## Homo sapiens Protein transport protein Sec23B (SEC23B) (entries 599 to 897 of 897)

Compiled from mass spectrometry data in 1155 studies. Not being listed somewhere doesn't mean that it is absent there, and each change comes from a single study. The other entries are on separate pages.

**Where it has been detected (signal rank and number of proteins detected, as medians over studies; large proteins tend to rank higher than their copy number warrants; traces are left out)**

• pericytes (Homo sapiens with Severe acute respiratory syndrome coronavirus 2): #2700 of 6500 (1 study)
• naive T cells: #2500 of 5400 (1 study)
• cortical plate: #1700 of 2600 (1 study)
• LGG275 astrocytoma cells: #2500 of 5300 (1 study)
• CuFi-5 cells: #2100 of 3700 (1 study)
• Hs 766T cells: #1800 of 2700 (1 study)
• SCC-25 cells: #2000 of 3300 (1 study)
• bone marrow mesenchymal progenitor cells: #2000 of 3500 (1 study)
• HK-2 cells: #2300 of 4600 (2 studies, 1700 to 3000)
• epidermis of skin equivalent: #2100 of 3700 (1 study)
• iPSC-derived dopaminergic neurons: #3200 of 8800 (1 study)
• HGEK-16 gingival keratinocytes (Homo sapiens with Aggregatibacter aphrophilus): #2000 of 3300 (1 study)
• medulloblastoma tumor: #3200 of 8300 (1 study)
• blastocyst: #2600 of 5800 (1 study)
• HGEK-16 gingival keratinocytes (Homo sapiens with Aggregatibacter aphrophilus with Aggregatibacter actinomycetemcomitans): #2000 of 3300 (1 study)
• cholangiocytes: #3000 of 7500 (1 study)
• HepG2 cells: #2800 of 6400 (18 studies, middle half 1800 to 3500)
• Huh7 xenograft tumor (Homo sapiens with Mus musculus): #2400 of 4400 (1 study)
• oral squamous cell carcinoma: #2400 of 4600 (1 study)
• MRC-5 cells (Homo sapiens with Simian adenovirus Y25 with Severe acute respiratory syndrome coronavirus 2): #2700 of 5900 (1 study)
• tumor pericytes: #2700 of 5600 (1 study)
• HPAF-II cells: #2500 of 4900 (1 study)
• skull: #2300 of 4200 (2 studies, 2100 to 2600)
• kidney organoids: #2300 of 4200 (1 study)
• SK-HEP-1 cells: #2200 of 3600 (1 study)
• trophectoderm stem cells: #2000 of 3000 (1 study)
• HMEC-1 cells: #2100 of 3300 (1 study)
• hepatic stellate cells: #2900 of 6400 (1 study)
• HGEK-16 gingival keratinocytes: #2000 of 3100 (1 study)
• MO3.13 cells: #2100 of 3200 (1 study)
• blood platelets: #2400 of 4100 (1 study)
• low-grade serous ovarian carcinoma cell lines: #2700 of 5500 (1 study)
• Burkitt lymphoma tumor: #2600 of 4900 (1 study)
• HSMM-C3 cells: #2400 of 4100 (1 study)
• iPSC-derived midbrain dopaminergic neurons: #3100 of 6800 (2 studies, 3000 to 3100)
• platelets: #2200 of 3500 (2 studies, 2100 to 2300)
• luminal progenitor cells: #2900 of 5800 (1 study)
• neural progenitor cells: #3200 of 7300 (3 studies, 2200 to 3300)
• meibomian gland carcinoma cells: #2300 of 3800 (1 study)
• neurons: #2900 of 5800 (1 study)
• TIG-3 cells: #3100 of 6700 (1 study)
• tumor-associated macrophages: #2600 of 4700 (2 studies, 940 to 4300)
• double-positive cells: #2900 of 5800 (1 study)
• hepatocyte-like cells: #2200 of 3300 (1 study)
• IMR-32 cells: #2200 of 3200 (1 study)
• brain endothelial cells: #3600 of 8500 (1 study)
• iPSC-derived retinal pigment epithelium: #3400 of 7600 (1 study)
• OV231 cells: #3300 of 7200 (1 study)
• myoblasts: #2300 of 3400 (1 study)
• articular chondrocytes: #3400 of 7200 (1 study)
• EA.hy926 cells: #3500 of 7900 (2 studies, 3400 to 3700)
• liver spheroids: #3100 of 5900 (1 study)
• kidney endothelial cells: #3700 of 8500 (1 study)
• OMM2.5 cells: #2300 of 3400 (1 study)
• aortic endothelial cells: #3800 of 8600 (1 study)
• IMR-90 cells: #3600 of 7500 (1 study)
• DU145 cells: #3300 of 6200 (2 studies, 3200 to 3300)
• soleus muscle: #3200 of 5800 (1 study)
• synovial membrane: #3500 of 7000 (1 study)
• adrenal gland: #3500 of 6900 (2 studies, 1900 to 5200)
• lung endothelial cells: #3900 of 8500 (1 study)
• white matter: #3500 of 6900 (1 study)
• MRC-5 cells: #3300 of 5900 (1 study)
• mesenchymal stem cells: #3600 of 6900 (2 studies, 2900 to 4200)
• AC16 cells (Homo sapiens with Severe acute respiratory syndrome coronavirus 2): #2800 of 4400 (1 study)
• dental pulp stem cells: #2900 of 4400 (1 study)
• A2780 cells: #3800 of 7300 (3 studies, 2400 to 4900)
• hippocampal graft (Homo sapiens with Mus musculus): #4000 of 7600 (1 study)
• CA1 region of hippocampus: #3400 of 5300 (1 study)
• blood outgrowth endothelial cells: #4200 of 8300 (1 study)
• liver endothelial cells: #4200 of 8400 (1 study)
• telencephalic organoids: #3500 of 5900 (1 study)
• cardiac endothelial cells: #4200 of 8400 (1 study)
• Mast97 cells: #4300 of 8700 (1 study)
• high-grade glioma: #3100 of 4600 (1 study)
• MAST109 cells: #4400 of 8700 (1 study)
• hippocampus: #3400 of 5300 (1 study)
• prefrontal cortex: #4300 of 8500 (1 study)
• KCNR cells: #4400 of 8700 (1 study)
• thoracic aorta: #3900 of 6800 (1 study)
• PEO1 cells: #3700 of 6300 (1 study)
• myotubes: #3300 of 4800 (1 study)
• N/TERT-1 keratinocytes: #4000 of 6900 (1 study)
• blood neutrophils: #3500 of 5000 (1 study)
• HFFF-TERT fibroblasts (Homo sapiens with human cytomegalovirus): #3700 of 5800 (1 study)
• midbrain organoids: #4100 of 6300 (1 study)
• endothelial colony forming cells: #4700 of 8300 (1 study)
• proximal tubular epithelial cells: #4200 of 6400 (1 study)
• valve interstitial cells: #5000 of 7600 (1 study)
• mammary xenograft tumor (Homo sapiens with Mus musculus): #5500 of 8100 (1 study)

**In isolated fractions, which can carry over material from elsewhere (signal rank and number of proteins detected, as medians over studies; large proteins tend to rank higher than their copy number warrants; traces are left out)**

• naive pluripotent stem cells, chromatin: #400 of 5600 (1 study)
• SK-BR-3 cells, membranes: #320 of 2500 (1 study)
• PC-3 cells, extracellular vesicles: #400 of 3600 (1 study)
• primary NK cells, extracellular vesicles: #290 of 1700 (1 study)
• PC-3 cells, membranes: #500 of 4600 (1 study)
• LS1034 cells, culture medium: #680 of 5700 (1 study)
• HCT116 cells, cytoplasm: #480 of 2700 (1 study)
• MOLM-13 cells, mitochondria: #420 of 2100 (1 study)
• 16HBE14o- cells, microvesicles: #590 of 3800 (1 study)
• MDA-MB-231 cells, sheddome supernatant: #450 of 2100 (1 study)
• MDA-MB-468 cells, culture medium: #510 of 2400 (1 study)
• Huh7 cells, cytoplasm: #830 of 5700 (1 study)
• liver, RIPA-insoluble fraction: #440 of 1600 (1 study)
• rhabdomyosarcoma cells, membranes: #750 of 4500 (1 study)
• JEG-3 cells, extracellular vesicles: #460 of 1600 (1 study)
• fibroblasts, organelles: #950 of 6700 (1 study)
• T128 cells, cell surface: #620 of 2800 (1 study)
• JEG-3 cells, extracellular vesicles (Homo sapiens with Zika virus): #480 of 1600 (1 study)
• HNSCC cell lines, culture medium: #670 of 3000 (1 study)
• fibroblasts, organelles (Homo sapiens with Murine respirovirus): #1000 of 6700 (1 study)
• LNCaP cells, extracellular vesicles: #790 of 3800 (1 study)
• MDA-MB-231 cells, culture medium: #710 of 2700 (1 study)
• neuroblastoma xenograft, plasma membrane: #910 of 4400 (1 study)
• SW480 cells, culture medium: #1000 of 5100 (1 study)
• fibroblasts, cytosol (Homo sapiens with Murine respirovirus): #1100 of 5900 (1 study)
• RPE1 cells, chromatin: #970 of 4600 (1 study)
• 16HBE14o- cells, microvesicles (Homo sapiens with Mycobacteroides abscessus): #1000 of 4500 (1 study)
• fibroblasts, cytosol: #1200 of 6100 (1 study)
• HEK293T cells, microsomes: #1100 of 5600 (1 study)
• metastatic melanoma tissue, extracellular vesicles: #1200 of 6000 (1 study)
• MM.1S cells, cell surface: #870 of 2900 (1 study)
• RPMI 8226 cells, cell surface: #960 of 3400 (1 study)
• plasma cells, cell surface: #1000 of 3500 (1 study)
• colorectal cancer organoids, culture medium: #1100 of 3700 (1 study)
• HEK293 cells, mitochondria: #1400 of 5700 (2 studies, 1200 to 1600)
• NGP cells, plasma membrane: #1400 of 5500 (1 study)
• NLF cells, plasma membrane: #1300 of 4300 (1 study)
• Jurkat cells, extracellular vesicles: #1400 of 4600 (1 study)
• NBL-S cells, plasma membrane: #1400 of 4800 (1 study)
• K562 cells, NP-40-soluble fraction: #1600 of 5400 (1 study)

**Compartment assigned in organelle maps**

• cytosol: SGBS adipocytes, SGBS preadipocytes
• cytosol, including cytoskeleton: NCI-H322 cells
• golgi apparatus (UniProt gives cytoplasmic vesicle and copii-coated vesicle membrane): HEK293 cells
• cytoplasm: HCT116 cells

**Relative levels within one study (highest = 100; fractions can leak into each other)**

• SK-BR-3 cells 100, HCC1569 cells 62, HCC1187 cells 58, LCC2 cells 55, down to HCC1954 cells 47
• HCC1419 cells 100, T47D cells 89, BT-20 cells 64, MCF7 cells 61, down to CAL-51 cells 40
• HCC2157 cells 100, MDA-MB-453 cells 73, MDA-MB-468 cells 69, MDA-MB-231 cells 60, down to HCC1937 cells 50
• HT-29 cells 100, induced pluripotent stem cells 73, RKO cells 44
• A-498 cells 100, Caki-2 cells 74, ECRF24 cells 68, Caki-1 cells 50, down to ACHN cells 46
• Mono-Mac-6 cells 100, THP-1 cells 98, OCI-AML3 cells 96, MM6 cells 93, down to KG-1 cells 27
• TT cells 100, COR-L24 cells 91, SU.86.86 cells 39, KYSE-270 cells 29
• 2102Ep cells 100, embryonic stem cells 72
• SK-BR-3 cells membranes 100, PNT2 cells membranes 16
• SK-N-AS cells 100, CAL-33 cells 98, Jurkat cells 55, HEK293T cells 41
• HuH-6 cells 100, PLC/PRF/5 cells 43, HLF cells 36, HLE cells 35, down to HepG2 cells 21
• K562 cells 100, SK-MEL-2 cells 97, A431 cells 92, SK-MEL-147 cells 87, down to NCI-H2030 cells 23
• MM.1S cells extracellular vesicles 100, H929 cells extracellular vesicles 18, U266 cells extracellular vesicles 10
• HPAC cells 100, Panc 10.05 cells 85, PANC-1 cells 52, AsPC-1 cells 45, down to MIA PaCa-2 cells 27
• Huh-6 cells 100, PLC/PRF/5 cells 43, PH5CH-LTm cells 37, HLF cells 36, down to HepG2 cells 21
• NCI-H1437 cells culture medium 100, NCI-H1975 cells culture medium 81, NCI-H23 cells culture medium 42
• CaOV3 cells 100, OVSAHO cells 85, NIH:OVCAR-3 cells 62, IGROV1 cells 57, down to A2780 cells 26
• NOMO-1 cells 100, K562 cells 85, MOLM-16 cells 39
• distal colon 100, proximal colon 79, terminal ileum 41
• fractions of HEK293T cells: whole 100, microsomes 83, REEP5-positive ER membrane vesicles 49

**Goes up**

• PeS-9 (4 µM, 48 h) vs DMSO vehicle [human 22Rv1 prostate cancer cells]: 1.7x (n=3)
• dBET6-resistant vs parental [human A1847 ovarian cancer cells]: 2.1x (n=4)
• tunicamycin vs untreated, in parental cells [human A375 melanoma cells]: 2.2x (n=3, technical repeats)
• PRDX6 knockdown vs control siRNA [human A549 lung carcinoma cells]: 1.5x (n=3)
• ulcerative colitis affected area vs control [ascending colon biopsies from pediatric patients]: 3x (n=30)
• EBV infection (4 days) vs uninfected [primary B cells isolated from human peripheral blood and cultured]: 1.4x (n=3)
• EBV infection (7 days) vs uninfected [primary B cells isolated from human peripheral blood and cultured]: 1.6x (n=3)
• EBV infection (14 days) vs uninfected [primary B cells isolated from human peripheral blood and cultured]: 1.9x (n=3)
• EBV infection (28 days) vs uninfected [primary B cells isolated from human peripheral blood and cultured]: 2.1x (n=3)
• triple-negative breast tumor vs matched adjacent non-tumor tissue [surgically resected breast tissue from patients with triple-negative breast cancer]: 2x (n=9)
• RS-35d (20 µM, 24 h) vs DMSO vehicle [human BxPC-3 pancreatic ductal adenocarcinoma cells]: 1.8x (n=3)
• TNFa-mix vs untreated [human Caco-2 cells]: 1.6x (n=6)
• SARS-CoV-2 infection (24 h) vs mock [human Calu-3 cells]: 1.3x (n=3)
• 48 h after BCR stimulation vs before stimulation [primary chronic lymphocytic leukemia B cells from peripheral blood of patients, cultured ex vivo]: 1.6x (n=6)
• 96 h after BCR stimulation vs before stimulation [primary chronic lymphocytic leukemia B cells from peripheral blood of patients, cultured ex vivo]: 2x (n=6)
• toxic epidermal necrolysis vs healthy skin [pan-cytokeratin-positive keratinocytes laser-microdissected from FFPE skin biopsies of people]: 1.9x (n=5)
• IFNα2a vs untreated, in USP18 knockout [human HAP1 cells]: 1.7x (n=3)
• MG132 vs DMSO in cysteine-free medium [human HEK293T cells]: 1.6x (n=4)
• MLN4924 vs DMSO in cysteine-free medium [human HEK293T cells]: 1.8x (n=4)
• HNF4A DNA-binding domain deletion vs wild type, at day 16 [immature hepatocytes (day 16 of differentiation) derived from human embryonic stem cells]: 1.9x (n=4)
• HCMV infection (72 h) vs mock, in wild-type cells [human HFF-1 foreskin fibroblasts]: 2x (n=4)
• HCMV infection (48 h) vs mock, in ZAP knockout cells [human HFF-1 foreskin fibroblasts]: 1.8x (n=4)
• HCMV infection (72 h) vs mock, in ZAP knockout cells [human HFF-1 foreskin fibroblasts]: 2.4x (n=4)
• dengue virus 2 infection vs mock, in empty-vector control cells [human Huh7.5 hepatoma cells transduced with lentivirus]: 1.9x (n=5)
• iPSC 201B7 vs parental dermal fibroblasts [human induced pluripotent stem cells 201B7 vs human dermal fibroblasts HDF1388 in culture]: 7.7x (n=3)
• hepatocellular carcinoma tumor vs adjacent non-tumor tissue [liver tissue from patients with hepatocellular carcinoma]: 2.6x (n=124)
• hepatocellular carcinoma tumor vs matched adjacent non-tumor tissue [liver tissue of hepatocellular carcinoma patients]: 1.8x (n=8)
• lymphocyte-rich hepatocellular carcinoma vs adjacent normal tissue [formalin-fixed paraffin-embedded liver tissue from patients with hepatocellular carcinoma]: 1.9x (n=13)
• 10 nM R1881 vs ethanol vehicle [human LNCaP cells grown in charcoal-stripped serum medium]: 2.4x (n=3)
• classical Hodgkin lymphoma cells vs small lymphocytic lymphoma cells [laser-microdissected cells from FFPE lymph node tissue of a patient with composite lymphoma]: 3.2x (n=4, technical repeats)
• FGF2 (24 h) vs control [human MCF-7 breast cancer cells]: 1.5x (n=3)
• FGF4 (24 h) vs control [human MCF-7 breast cancer cells]: 1.7x (n=3)
• TR-57 (150 nM, 48 h) vs DMSO vehicle [human MDA-MB-231 triple-negative breast cancer cells]: 1.7x (n=11)
• IGF1 supplementation vs none, day 3 of differentiation [primary human myotubes differentiated in culture from skeletal muscle myoblasts in serum-free medium]: 1.8x (n=4)
• JWJ-01-306 (5 days) vs DMSO [human pancreatic ductal adenocarcinoma cells]: 1.6x (n=3)
• enlarged cells vs contact-inhibited cells, both in palbociclib for 6 days [human RPE1 cells arrested in G1 with palbociclib]: 1.3x (n=3)
• 10 µM TBBPA vs DMSO (4 days) [in vitro differentiated human SGBS adipocytes]: 1.8x (n=4)
• 10 µM TBBPA vs DMSO (8 days) [in vitro differentiated human SGBS adipocytes]: 3.9x (n=4)
• 10 µM TCBPA vs DMSO (8 days) [in vitro differentiated human SGBS adipocytes]: 2.4x (n=4)
• 1 nM R1881 for 14 h vs DMSO [human VCaP prostate cancer cells after 2 days in hormone-deprived medium]: 1.7x (n=3)
• 1 nM R1881 for 28 h vs DMSO [human VCaP prostate cancer cells after 2 days in hormone-deprived medium]: 2.1x (n=3)
• etoposide-resistant WERI-ETOR vs parental WERI-RB1 [human WERI-RB1 retinoblastoma cells]: 1.6x (n=5)
• RAD23B siRNA vs non-targeting control siRNA, in etoposide-induced senescent cells [human WI-38 fibroblasts made senescent by etoposide treatment]: 1.7x (n=4)

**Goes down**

• 6 Gy irradiation (48 h) vs untreated, in PBRM1 knockout cells [human 1BR3-hTERT immortalized fibroblasts]: 1.3x (n=2)
• PTGES3 CRISPRi knockdown vs control sgRNA [human 22Rv1 prostate cancer cells expressing CRISPRi]: 1.6x (n=3)
• 6-thioguanine vs untreated, in parental cells [human A375 melanoma cells]: 2.9x (n=3, technical repeats)
• cortical organoids (IDMA medium) vs undifferentiated iPSCs [10-week cortical organoids differentiated from human induced pluripotent stem cells vs human induced pluripotent stem cells (UCLiOO017-A-1 line)]: 1.9x (n=3)
• cortical organoids (BrainPhys medium) vs undifferentiated iPSCs [10-week cortical organoids differentiated from human induced pluripotent stem cells vs human induced pluripotent stem cells (UCLiOO017-A-1 line)]: 5.1x (n=3)
• rosiglitazone vs solvent control [adipocytes differentiated in culture from stromal vascular fraction cells of human subcutaneous adipose tissue]: 1.6x (n=7)
• 3D bioreactor vs 2D plate culture, supermeres [conditioned medium of human DiFi colorectal cancer cells]: 6x (n=3)
• embryoid body differentiation vs undifferentiated stem cells [embryoid bodies differentiated from human H9 embryonic stem cells vs human H9 embryonic stem cells]: 1.4x (n=3)
• neoplastic parenchyma vs histologically healthy acinar parenchyma [microdissected parenchymal regions of pancreas from pancreatic ductal adenocarcinoma patients]: 4.6x (n=9)
• MRPS27 knockout vs wild type [human HEK293 cells]: 1.8x (n=4)
• MRPS31 knockout vs wild type [human HEK293 cells]: 3.2x (n=4)
• middle-dose deoxynivalenol vs DMSO vehicle [differentiated human HepaRG hepatocyte-like cells]: 1.6x (n=4)
• MVA infection (18 h) vs mock-infected [human HFFF-TERT telomerase-immortalised foreskin fibroblasts]: 1.4x (n=2)
• narciclasine (24 h) vs DMSO [human HMC3 microglial cells]: 1.7x (n=3)
• Torin2 (24 h) vs DMSO [human HMC3 microglial cells]: 2.1x (n=3)
• Ngn2-induced neurons (18 days) vs hiPSCs [human hiPSC-derived Ngn2-induced neurons vs human hiPSCs]: 2.3x (n=2)
• day 6 vs day 0 of neuronal differentiation [H9 human embryonic stem cells differentiating into induced neurons by NGN2 induction]: 1.6x (n=2)
• 9 days of differentiation vs undifferentiated iPSCs [human iPSC-derived NGN2-induced glial-free excitatory neurons (igNeurons) differentiated from iPSCs]: 1.8x (n=3)
• day 40 neurons vs undifferentiated iPSCs [human iPSC-derived NGN2-induced glial-free excitatory neurons (igNeurons) differentiated from iPSCs]: 6.4x (n=3)
• day 14 of neuronal induction vs undifferentiated iPSCs [human iPSC-derived cells carrying doxycycline-inducible NGN2, cultured feeder-free]: 1.8x (n=3)
• day 60 vs day 5 of maturation, wild type [human iPSC-derived cardiomyocytes]: 5.4x (n=3)
• day 60 vs day 5 of maturation, cTnC D65A mutant [human iPSC-derived cardiomyocytes]: 10x (n=3)
• day 28 of neuronal differentiation vs undifferentiated iPSCs [human KOLF2.1J iPSCs differentiated into neurons in culture]: 1.5x (n=5)
• day 7 of differentiation vs day 0 iPSCs [human Ff-I01 iPSCs differentiated into hepatocyte-like cells in 2D culture]: 1.5x (n=3)
• apical-out suspension culture vs Matrigel culture, both in differentiation medium for 6 days [human jejunal enteroids derived from adult stem cells]: 2.4x (n=4)
• differentiation day 1 (24 h) vs proliferating myoblasts (day -1) [immortalized human KM155C25 skeletal muscle satellite cells]: 1.5x (n=3)
• bicalutamide-resistant vs parental [human LNCaP prostate cancer cells grown as 3D organoids in matrix]: 1.7x (n=4)
• STARD7 shRNA knockdown vs control shRNA [human MCF7 breast cancer cells]: 1.7x (n=3)
• long-term estrogen-deprived (LTED) vs parental, both serum-starved and unstimulated [human MCF7 breast cancer cells]: 1.5x (n=3)
• long-term estrogen-deprived (LTED) cells in their own estrogen-free medium vs parental cells in normal medium [human MCF7 breast cancer cells]: 1.7x (n=3)
• long-term estrogen deprivation vs parental regular medium [human MCF7 breast cancer cells]: 1.7x (n=3)
• differentiation medium vs proliferation medium [immortalized human skeletal muscle cells (7304.1 line) in differentiation medium vs immortalized human skeletal muscle cells (7304.1 line) in proliferation medium]: 1.9x (n=3)
• day 21 neural stem cells vs day 0 iPSCs [3D neural stem cell spheroids derived from human SBAD2 iPSCs by neural induction vs human SBAD2 induced pluripotent stem cells]: 5.4x (n=5)
• acinar cell carcinoma vs normal [formalin-fixed paraffin-embedded pancreas tissue from people]: 1.6x (n=9)
• pancreatoblastoma vs normal [formalin-fixed paraffin-embedded pancreas tissue from people]: 2.6x (n=9)
• pancreatic ductal adenocarcinoma vs normal [formalin-fixed paraffin-embedded pancreas tissue from people]: 4.8x (n=9)
• pancreatoblastoma vs acinar cell carcinoma [formalin-fixed paraffin-embedded pancreas tissue from people]: 1.6x (n=10)
• 500 nM brequinar (7 days) vs DMSO [human PaTu-8902 pancreatic cancer cells]: 1.5x (n=3)
• 5 uM brequinar (24 h) vs DMSO [human PaTu-8988T pancreatic cancer cells]: 1.5x (n=3)
• STAU1 knockdown vs control [human RD embryonal rhabdomyosarcoma cells]: 1.5x (n=3)
• day 8 vs day 0 of neuronal induction, 3D culture [human ReNcell neural stem cells differentiated into neurons]: 1.3x (n=2)
• day 18 vs day 0 of neuronal induction, 3D culture [human ReNcell neural stem cells differentiated into neurons]: 1.4x (n=2)
• miR-143 mimic vs scrambled control miRNA [primary human retinal endothelial cells]: 1.6x (n=4)
• differentiated vs undifferentiated, wild type [human SH-SY5Y neuroblastoma cells]: 1.6x (n=3)
• retinoic acid in 10% FBS for 6 days vs undifferentiated [human SH-SY5Y neuroblastoma cells]: 1.6x (n=3)
• U266 EVs vs MM.1s EVs [extracellular vesicles from human U266 multiple myeloma cells vs extracellular vesicles from human MM.1s multiple myeloma cells]: 8.3x (n=3)

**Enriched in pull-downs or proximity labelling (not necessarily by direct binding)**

• CAR-BirA BioID vs control construct [streptavidin pull-downs from human 16HBE bronchial epithelial cells]: 98x (n=4)
• TCL1A antibody pull-down vs IgG isotype control [immunoprecipitates from human chronic lymphocytic leukemia cells vs immunoprecipitates from human B-cell lysates]: quantified only in CLL TCL1A IP (n=3)
• APEX-KCNK3 pull-down vs YFP or empty-vector control [streptavidin pull-downs of biotinylated proteins from human cells expressing APEX constructs]: quantified only in APEX-KCNK3 (n=3)
• Ub-ADPr probe pull-down vs Ub75 control probe, without H2O2 [streptavidin pull-downs of biotinylated ubiquitin probes from human cell lysate]: quantified only in Ub-ADPr no H2O2 (n=3)
• RNA1.2 sense probe vs antisense probe [lncRNA RAP-MS pull-downs from human foreskin fibroblasts lytically infected with HCMV Toledo]: quantified only in RNA1.2 sense (n=2)
• IQGAP3 promoter region 1 DNA pull-down vs control pull-down [biotinylated DNA pull-downs from nuclear extracts of human glioblastoma stem cells]: 15x (n=2)
• IQGAP3 promoter region 2 DNA pull-down vs control pull-down [biotinylated DNA pull-downs from nuclear extracts of human glioblastoma stem cells]: 13x (n=2)
• Kir2.1 wild-type BioID vs transmembrane control BioID [BirA*-FLAG bait BioID streptavidin pull-downs from human Flp-In T-REx 293 cells]: 8.2x (n=3)
• Kir2.1 Δ314-315 mutant BioID vs transmembrane control BioID [BirA*-FLAG bait BioID streptavidin pull-downs from human Flp-In T-REx 293 cells]: 29x (n=3)
• nsp1-BioID2 pull-down vs BioID2-HA control pull-down [streptavidin pull-downs of biotinylated proteins from human HEK293 cells expressing BioID2 fusions]: 9.6x (n=2)
• RAB5C-SAMM50 split-TurboID vs SAMM50 C-terminal half alone, both with Twinkle K319E expression [streptavidin pull-downs of biotinylated proteins from human HEK293 cells expressing split-TurboID constructs]: quantified only in RAB5C-SAMM50 split (n=4)
• TurboID-TMEM192 vs cytosolic TurboID-NES, both after starvation and replenishment [streptavidin pull-downs of biotinylated proteins from human Flp-In T-REx 293 cells expressing TurboID fusions]: 4.8x (n=3)
• YAP1 antibody IP in parental cells vs YAP1 antibody IP in YAP1 knockout cells [endogenous immunopurifications from human HEK293A cells]: 2.1x (n=3)
• TwinStrep-AMPK alpha1 pull-down vs vector control pull-down [Strep affinity pull-downs from human HEK293T cells]: 4.9x (n=3)
• APEX2-SEC12 vs APEX2 alone, in parental cells [human 293T cells expressing APEX2 alone or APEX2-tagged ER exit site components]: 400x (n=4)
• APEX2-SEC13 vs APEX2 alone, in parental cells [human 293T cells expressing APEX2 alone or APEX2-tagged ER exit site components]: 85x (n=4)
• APEX2-SEC23B vs APEX2 alone, in parental cells [human 293T cells expressing APEX2 alone or APEX2-tagged ER exit site components]: 16000x (n=4)
• APEX2-SEC24A vs APEX2 alone, in parental cells [human 293T cells expressing APEX2 alone or APEX2-tagged ER exit site components]: 490x (n=4); this study has 8 more such comparisons
• HA-NS1 (F103/M106, G184) pull-down vs untransfected control [anti-HA pull-downs from human HEK293T cells]: 12x (n=4)
• full-length HA-NS1 (PR8, S103/I106, G184) pull-down vs untransfected control [anti-HA pull-downs from human HEK293T cells]: 4x (n=4)
• Af1521 beads vs empty beads, with wild-type PARP14 expressed [Af1521 macrodomain pull-downs from human HEK293T cells expressing YFP-PARP14 vs empty control-bead pull-downs from human HEK293T cells expressing YFP-PARP14]: quantified only in WT Af1521 (n=5, technical repeats)
• probe BG135 pull-down vs control beads [streptavidin bead pull-downs from lysate of human INA-6 myeloma cells]: 3.7x (n=3)
• probe BG138 pull-down vs control beads [streptavidin bead pull-downs from lysate of human INA-6 myeloma cells]: 2.9x (n=3)
• AS25 monobody pull-down vs HA4 Y87A control monobody pull-down [streptavidin pull-downs with biotinylated monobodies from human K562 cell lysate]: 6.1x (n=3)
• DDR1 pY484 phosphopeptide pull-down vs blocked beads [pull-downs from a mixed lysate of human Jurkat, MCF-7, MV4-11 and SK-N-BE2 cells]: 2.2x (n=14, technical repeats)
• APEX2-CCNF biotinylation with biotin-phenol vs without biotin-phenol [streptavidin pull-downs from human SH-SY5Y cells stably expressing myc-APEX2-CCNF]: 2.7x (n=3)
• MX2-TurboID fusion vs TurboID released from MX2 (T2A control), both infected with HSV-1 [streptavidin pull-downs of biotinylated proteins from human U87-MG cells expressing doxycycline-induced MX2 constructs with TurboID]: 2.1x (n=4)

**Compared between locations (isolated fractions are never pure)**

• embryonal carcinoma cells vs foreskin fibroblasts [Homo sapiens]: quantified only in EC cells (n=3)
• late vs early endosomes, infected without amphotericin B [Homo sapiens A549 cells]: 1.9x lower (n=3)
• nucleus vs cytosol, resting cells [Homo sapiens CD4+ T cells]: 4x lower (n=3)
• membrane/organelle fraction vs cytosol, resting cells [Homo sapiens CD4+ T cells]: 2.8x lower (n=3)
• nucleus vs cytoplasm in mock-infected cells [Homo sapiens cultured cells]: 6.4x lower (n=4)
• exomeres vs extracellular vesicle pellet, 2D culture [conditioned medium of human DiFi colorectal cancer cells]: 3.2x higher (n=3)
• supermeres vs extracellular vesicle pellet, 2D culture [conditioned medium of human DiFi colorectal cancer cells]: 2.2x higher (n=3)
• supermeres vs extracellular vesicle pellet, 3D culture [conditioned medium of human DiFi colorectal cancer cells]: 4.9x lower (n=3)
• embryonic stem cells vs foreskin fibroblasts [Homo sapiens]: quantified only in hESCs (n=3)
• epithelium overlying fibroblastic foci vs IPF alveoli [laser-capture microdissected formalin-fixed lung tissue from humans]: 2.8x higher (n=11)
• fibroblasts vs embryonic stem cells [Homo sapiens]: 2.6x lower (n=3)
• fibroblasts vs iPSCs [Homo sapiens]: 1.6x lower (n=3)
• foreskin fibroblasts vs H9 embryonic stem cells [Homo sapiens]: 1.3x lower (n=3)
• foreskin fibroblasts vs HS980 embryonic stem cells [Homo sapiens]: 1.3x lower (n=3)
• HCT116 vs HCT15 cells, both with BSA vehicle [Homo sapiens]: 1.7x lower (n=6)
• hepatic stellate cells vs hepatocytes [Homo sapiens]: 2.9x lower (n=3)
• HT-29 cells vs iPSCs [Homo sapiens]: 1.4x higher (n=3)
• hiPS cells vs HEK293 cells, both carrying inducible KRAB-dCas9 [Homo sapiens]: 2.5x higher (n=3)
• neurites vs somata, wild-type ZNF804A [Homo sapiens iPSC-derived cortical neurons]: 1.7x higher (n=5)
• KURAMOCHI vs OVSAHO cells [Homo sapiens]: 1.7x lower (n=6)
• KURAMOCHI vs CAOV3 cells [Homo sapiens]: 2x lower (n=6)
• low-density vs normal-density neutrophils, both from G-CSF-treated donors [Homo sapiens]: 2.8x higher (n=6)
• MCF-7 vs HEK293 cells [Homo sapiens]: 1.6x higher (n=3)
• monocytes vs CD8+ T cells [Homo sapiens]: 1.6x higher (n=4)
• hSYN1::dTomato+ neurons vs SOX2::EGFP+ progenitors at day 60 [Homo sapiens]: 1.3x higher (n=3)
• stroma vs tumor epithelium [Homo sapiens]: 1.5x lower (n=15)
• PC3 vs 22RV1 cells, both vehicle controls in full medium [Homo sapiens]: 2.8x higher (n=2)
• RKO cells vs iPSCs [Homo sapiens]: 1.6x lower (n=3)
• RS4;11 B-ALL cells vs EBV B lymphoblastoid cells [Homo sapiens cell surface]: 2.9x lower (n=3)